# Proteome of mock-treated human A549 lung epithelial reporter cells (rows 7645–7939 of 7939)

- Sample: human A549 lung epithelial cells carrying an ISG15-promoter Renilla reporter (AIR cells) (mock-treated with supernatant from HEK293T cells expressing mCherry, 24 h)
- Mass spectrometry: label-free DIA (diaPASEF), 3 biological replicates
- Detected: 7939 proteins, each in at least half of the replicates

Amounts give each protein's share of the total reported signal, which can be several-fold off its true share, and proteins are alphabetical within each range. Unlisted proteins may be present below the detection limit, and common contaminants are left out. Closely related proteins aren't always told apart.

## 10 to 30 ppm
ABTB1 (Ankyrin repeat and BTB/POZ domain-containing protein 1); ANGPTL4 (Angiopoietin-related protein 4); ANK1 (Ankyrin-1); ANKRD13D (Ankyrin repeat domain-containing protein 13D); ANKRD54 (Ankyrin repeat domain-containing protein 54); ANXA9 (Annexin A9); AP5B1 (AP-5 complex subunit beta-1); APPBP2 (Amyloid protein-binding protein 2); AREG (Amphiregulin); ARL13B (ADP-ribosylation factor-like protein 13B); ATP11B (Phospholipid-transporting ATPase IF); ATXN7L3 (Ataxin-7-like protein 3); B2M (Beta-2-microglobulin); B3GNT7 (UDP-GlcNAc:betaGal beta-1,3-N-acetylglucosaminyltransferase 7); BBS4 (BBSome complex member BBS4); BBS7 (BBSome complex member BBS7); BCOR (BCL-6 corepressor); BORCS5 (BLOC-1-related complex subunit 5); BTBD9 (BTB/POZ domain-containing protein 9); CALM1 (Calmodulin-1); CC2D2A (Coiled-coil and C2 domain-containing protein 2A); CCDC88C (Protein Daple); CCND1 (G1/S-specific cyclin-D1); CCSAP (Centriole, cilia and spindle-associated protein); CELSR2 (Cadherin EGF LAG seven-pass G-type receptor 2).
CENPT (Centromere protein T); CERS5 (Ceramide synthase 5); CHPF (Chondroitin sulfate synthase 2); CLN8 (Protein CLN8); CYB5R2 (NADH-cytochrome b5 reductase 2); DIXDC1 (Dixin); DPH7 (Diphthine methyltransferase); DTL (Denticleless protein homolog); ENTPD4 (Ectonucleoside triphosphate diphosphohydrolase 4); ERVK3-1 (Endogenous retrovirus group K3 member 1); EYA3 (Protein phosphatase EYA3); FAM135A (Protein FAM135A); FAM169A (Soluble lamin-associated protein of 75 kDa); FAM219B (Protein FAM219B); FANCF (Fanconi anemia group F protein); FBH1 (F-box DNA helicase 1); FBXL15 (F-box/LRR-repeat protein 15); FBXO46 (F-box only protein 46); FHIT (Bis(5'-adenosyl)-triphosphatase); GAB2 (GRB2-associated-binding protein 2); GINM1 (Glycoprotein integral membrane protein 1); GPBP1 (Vasculin); HAUS1 (HAUS augmin-like complex subunit 1); HCFC2 (Host cell factor 2); HEXD (Hexosaminidase D).
HIGD1A (HIG1 domain family member 1A, mitochondrial); HYCC2 (Hyccin 2); ICAM1 (Intercellular adhesion molecule 1); IFT80 (Intraflagellar transport protein 80 homolog); IGFBP7 (Insulin-like growth factor-binding protein 7); IRF1 (Interferon regulatory factor 1); ITPRIPL2 (Inositol 1,4,5-trisphosphate receptor-interacting protein-like 2); KCTD17 (BTB/POZ domain-containing protein KCTD17); KDELR1 (ER lumen protein-retaining receptor 1); KHDC4 (KH homology domain-containing protein 4); KIF7 (Kinesin-like protein KIF7); LIAS (Lipoyl synthase, mitochondrial); LTBP1 (Latent-transforming growth factor beta-binding protein 1); LTBP4 (Latent-transforming growth factor beta-binding protein 4); MAGEF1 (Melanoma-associated antigen F1); MAP2 (Microtubule-associated protein 2); MAP3K1 (Mitogen-activated protein kinase kinase kinase 1); MAP9 (Microtubule-associated protein 9); MEST (Mesoderm-specific transcript homolog protein); METTL25 (Probable methyltransferase-like protein 25); MFSD6 (Major facilitator superfamily domain-containing protein 6); MIB2 (E3 ubiquitin-protein ligase MIB2); MPDU1 (Mannose-P-dolichol utilization defect 1 protein); MRPL30 (Large ribosomal subunit protein uL30m); MTCL3 (Microtubule cross-linking factor 3).
MTMR11 (Myotubularin-related protein 11); NEK4 (Serine/threonine-protein kinase Nek4); NPR3 (Atrial natriuretic peptide receptor 3); PDE4B (3',5'-cyclic-AMP phosphodiesterase 4B); PIGB (GPI alpha-1,2-mannosyltransferase 3); PLSCR1 (Phospholipid scramblase 1); PMEPA1 (Protein TMEPAI); PMF1 (Polyamine-modulated factor 1); PNMA1 (Paraneoplastic antigen Ma1); PPIP5K1 (Inositol hexakisphosphate and diphosphoinositol-pentakisphosphate kinase 1); PRDM15 (PR domain zinc finger protein 15); PRKCE (Protein kinase C epsilon type); PRR15 (Proline-rich protein 15); RAD52 (DNA repair protein RAD52 homolog); RANGRF (Ran guanine nucleotide release factor); RBM38 (RNA-binding protein 38); RNF6 (E3 ubiquitin-protein ligase RNF6); RUBCN (Run domain Beclin-1-interacting and cysteine-rich domain-containing protein); RUSC2 (AP-4 complex accessory subunit RUSC2); RWDD2B (RWD domain-containing protein 2B); SAMD11 (Sterile alpha motif domain-containing protein 11); SASH1 (SAM and SH3 domain-containing protein 1); SBNO2 (Protein strawberry notch homolog 2); SENP6 (Sentrin-specific protease 6); SEPSECS (O-phosphoseryl-tRNA(Sec) selenium transferase).
SGCB (Beta-sarcoglycan); SH2D3A (SH2 domain-containing protein 3A); SHFL (Shiftless antiviral inhibitor of ribosomal frameshifting protein); SLC17A5 (Sialin); SLC35B1 (Solute carrier family 35 member B1); SLC35D2 (Nucleotide sugar transporter SLC35D2); SLF1 (SMC5-SMC6 complex localization factor protein 1); SMOC1 (SPARC-related modular calcium-binding protein 1); SNX21 (Sorting nexin-21); SPIRE2 (Protein spire homolog 2); STARD3 (StAR-related lipid transfer protein 3); STAT2 (Signal transducer and activator of transcription 2); TAB3 (TGF-beta-activated kinase 1 and MAP3K7-binding protein 3); TAF15 (TATA-binding protein-associated factor 2N); TERT (Telomerase reverse transcriptase); TMEM143 (Transmembrane protein 143); TMEM62 (Transmembrane protein 62); TMPPE (Transmembrane protein with metallophosphoesterase domain); TMTC4 (Protein O-mannosyl-transferase TMTC4); TNFSF15 (Tumor necrosis factor ligand superfamily member 15); TNIP2 (TNFAIP3-interacting protein 2); TPCN2 (Two pore channel protein 2); TRAF3IP1 (TRAF3-interacting protein 1); TRDMT1 (tRNA (cytosine(38)-C(5))-methyltransferase); TRIM14 (Tripartite motif-containing protein 14).
TRIM16L (Tripartite motif-containing protein 16-like protein); TRMT10A (tRNA methyltransferase 10 homolog A); VGLL4 (Transcription cofactor vestigial-like protein 4); ZBED5 (Zinc finger BED domain-containing protein 5); ZCCHC2 (Zinc finger CCHC domain-containing protein 2); ZCCHC7 (Zinc finger CCHC domain-containing protein 7); ZDHHC21 (Palmitoyltransferase ZDHHC21); ZFP64 (Zinc finger protein 64); ZKSCAN8 (Zinc finger protein with KRAB and SCAN domains 8); ZMIZ2 (Zinc finger MIZ domain-containing protein 2); ZNF483 (Zinc finger protein 483); ZNF654 (Zinc finger protein 654); ZSCAN26 (Zinc finger and SCAN domain-containing protein 26); ZZZ3 (ZZ-type zinc finger-containing protein 3).

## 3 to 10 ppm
AMOTL2 (Angiomotin-like protein 2); AMPD3 (AMP deaminase 3); ANKRD44 (Serine/threonine-protein phosphatase 6 regulatory ankyrin repeat subunit B); ANKRD49 (Ankyrin repeat domain-containing protein 49); APLF (Aprataxin and PNK-like factor); ARHGAP32 (Rho GTPase-activating protein 32); ARMCX5 (Armadillo repeat-containing X-linked protein 5); BLTP1 (Bridge-like lipid transfer protein family member 1); BOK (Bcl-2-related ovarian killer protein); BRSK2 (Serine/threonine-protein kinase BRSK2); C1R (Complement C1r subcomponent); C5orf34 (Uncharacterized protein C5orf34); C6orf47 (Uncharacterized protein C6orf47); CACNB3 (Voltage-dependent L-type calcium channel subunit beta-3); CAPN15 (Calpain-15); CASP4 (Caspase-4).
CCDC57 (Coiled-coil domain-containing protein 57); CDK18 (Cyclin-dependent kinase 18); CFAP410 (Cilia- and flagella-associated protein 410); CFLAR (CASP8 and FADD-like apoptosis regulator); CGRRF1 (Cell growth regulator with RING finger domain protein 1); CHD7 (Chromodomain-helicase-DNA-binding protein 7); CILK1 (Serine/threonine-protein kinase ICK); CNTLN (Centlein); COMMD8 (COMM domain-containing protein 8); COMTD1 (Catechol O-methyltransferase domain-containing protein 1); CYP2U1 (Cytochrome P450 2U1); CYP4V2 (Cytochrome P450 4V2); DDX60 (Probable ATP-dependent RNA helicase DDX60); DDX60L (Probable ATP-dependent RNA helicase DDX60-like); DEF8 (Differentially expressed in FDCP 8 homolog); DGKD (Diacylglycerol kinase delta).
DNMT3B (DNA (cytosine-5)-methyltransferase 3B); DPY30 (Protein dpy-30 homolog); E2F4 (Transcription factor E2F4); E2F5 (Transcription factor E2F5); E2F8 (Transcription factor E2F8); ELFN2 (Protein phosphatase 1 regulatory subunit 29); EPAS1 (Endothelial PAS domain-containing protein 1); ERICH5 (Glutamate-rich protein 5); ERN1 (Serine/threonine-protein kinase/endoribonuclease IRE1); ERRFI1 (ERBB receptor feedback inhibitor 1); EXO1 (Exonuclease 1); FAM171A2 (Protein FAM171A2); FBF1 (Fas-binding factor 1); FCHO1 (F-BAR domain only protein 1); GABARAP (Gamma-aminobutyric acid receptor-associated protein); GBP3 (Guanylate-binding protein 3).
GYG2 (Glycogenin-2); HELZ2 (3'-5' exoribonuclease HELZ2); HERC5 (E3 ISG15--protein ligase HERC5); HERC6 (Probable E3 ubiquitin-protein ligase HERC6); HIGD2A (HIG1 domain family member 2A, mitochondrial); HIVEP1 (Zinc finger protein 40); HK2 (Hexokinase-2); HMGXB3 (HMG domain-containing protein 3); ID1 (DNA-binding protein inhibitor ID-1); IFIT1 (Antiviral innate immune response effector IFIT1); IFIT3 (Interferon-induced protein with tetratricopeptide repeats 3); IFITM1 (Interferon-induced transmembrane protein 1); IFT20 (Intraflagellar transport protein 20 homolog); IGSF8 (Immunoglobulin superfamily member 8); IRF9 (Interferon regulatory factor 9); KALRN (Kalirin).
KIAA0319 (Dyslexia-associated protein KIAA0319); KLF16 (Krueppel-like factor 16); KLF3 (Krueppel-like factor 3); KLHL26 (Kelch-like protein 26); KLHL8 (Kelch-like protein 8); LARGE1 (Xylosyl- and glucuronyltransferase LARGE1); LRP12 (Low-density lipoprotein receptor-related protein 12); MAP1LC3A (Microtubule-associated protein 1 light chain 3 alpha); MED26 (Mediator of RNA polymerase II transcription subunit 26); MID2 (Probable E3 ubiquitin-protein ligase MID2); MIDN (Midnolin); MLLT10 (Protein AF-10); MR1 (Major histocompatibility complex class I-related protein 1); MSL2 (E3 ubiquitin-protein ligase MSL2); MSL3 (MSL complex subunit 3); MUC5B (Mucin-5B).
NCOA1 (Nuclear receptor coactivator 1); NIBAN1 (Protein Niban 1); NLGN2 (Neuroligin-2); NPAS2 (Neuronal PAS domain-containing protein 2); NUAK1 (NUAK family SNF1-like kinase 1); NUDT12 (NAD-capped RNA hydrolase NUDT12); NUDT6 (Nucleoside diphosphate-linked moiety X motif 6); OGFRL1 (Opioid growth factor receptor-like protein 1); PABIR1 (PPP2R1A-PPP2R2A-interacting phosphatase regulator 1); PARP9 (Protein mono-ADP-ribosyltransferase PARP9); PCOLCE2 (Procollagen C-endopeptidase enhancer 2); PHC1 (Polyhomeotic-like protein 1); PIK3AP1 (Phosphoinositide 3-kinase adapter protein 1); PIMREG (Protein PIMREG); POLQ (DNA polymerase theta); PPP1R15B (Protein phosphatase 1 regulatory subunit 15B).
PRODH2 (Hydroxyproline dehydrogenase); PTPN14 (Tyrosine-protein phosphatase non-receptor type 14); RAB11FIP3 (Rab11 family-interacting protein 3); RBM43 (RNA-binding protein 43); RESF1 (Retroelement silencing factor 1); RGL2 (Ral guanine nucleotide dissociation stimulator-like 2); RIGI (Antiviral innate immune response receptor RIG-I); RNF26 (E3 ubiquitin-protein ligase RNF26); S100P (Protein S100-P); SCNM1 (Sodium channel modifier 1); SERPINI1 (Neuroserpin); SFMBT1 (Scm-like with four MBT domains protein 1); SH3RF2 (E3 ubiquitin-protein ligase SH3RF2); SIPA1L1 (Signal-induced proliferation-associated 1-like protein 1); SLC36A1 (Proton-coupled amino acid transporter 1); SLC41A2 (Solute carrier family 41 member 2).
SMOX (Spermine oxidase); SNCA (Alpha-synuclein); SORBS1 (Sorbin and SH3 domain-containing protein 1); ST6GAL1 (Beta-galactoside alpha-2,6-sialyltransferase 1); SYDE1 (Rho GTPase-activating protein SYDE1); TAPBPL (Tapasin-related protein); TCP11L2 (T-complex protein 11-like protein 2); TENT5A (Terminal nucleotidyltransferase 5A); TIGD5 (Tigger transposable element-derived protein 5); TMCO4 (Transmembrane and coiled-coil domain-containing protein 4); TMEM260 (Protein O-mannosyl-transferase TMEM260); TMEM64 (Transmembrane protein 64); TPST2 (Protein-tyrosine sulfotransferase 2); TRANK1 (TPR and ankyrin repeat-containing protein 1); TREX1 (Three-prime repair exonuclease 1); TRIM38 (E3 ubiquitin-protein ligase TRIM38).
TTC39A (Tetratricopeptide repeat protein 39A); TYRO3 (Tyrosine-protein kinase receptor TYRO3); UBOX5 (RING finger protein 37); USPL1 (SUMO-specific isopeptidase USPL1); VAMP4 (Vesicle-associated membrane protein 4); WIPI1 (WD repeat domain phosphoinositide-interacting protein 1); WSB1 (WD repeat and SOCS box-containing protein 1); WT1 (Wilms tumor protein); Y-FGCZCont00378; Y-FGCZCont00479; YJU2B (Probable splicing factor YJU2B); ZBTB2 (Zinc finger and BTB domain-containing protein 2); ZBTB20 (Zinc finger and BTB domain-containing protein 20); ZC3H3 (Zinc finger CCCH domain-containing protein 3); ZC3HAV1L (Zinc finger CCCH-type antiviral protein 1-like); ZHX1 (Zinc fingers and homeoboxes protein 1).
ZNF114 (Zinc finger protein 114); ZNF121 (Zinc finger protein 121); ZNF16 (Zinc finger protein 16); ZNF180 (Zinc finger protein 180); ZNF274 (Neurotrophin receptor-interacting factor homolog); ZNF292 (Zinc finger protein 292); ZNF566 (Zinc finger protein 566); ZNF639 (Zinc finger protein 639); ZNF8 (Zinc finger protein 8).

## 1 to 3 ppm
CEACAM1 (Cell adhesion molecule CEACAM1); SAMD9 (Sterile alpha motif domain-containing protein 9); SP110 (Sp110 nuclear body protein).